## TG 16:1_18:4_18:1

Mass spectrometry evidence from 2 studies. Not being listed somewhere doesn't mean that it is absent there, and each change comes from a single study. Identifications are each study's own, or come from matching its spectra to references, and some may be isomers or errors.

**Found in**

• blood plasma (Homo sapiens)	1 study
• lung (Mus musculus)	1 study
• lung (Mus musculus with Mycobacterium tuberculosis)	1 study

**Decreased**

• lung of adult female BALB/c mice; 12 weeks after Mycobacterium tuberculosis infection vs uninfected: 1.9-fold (n=5)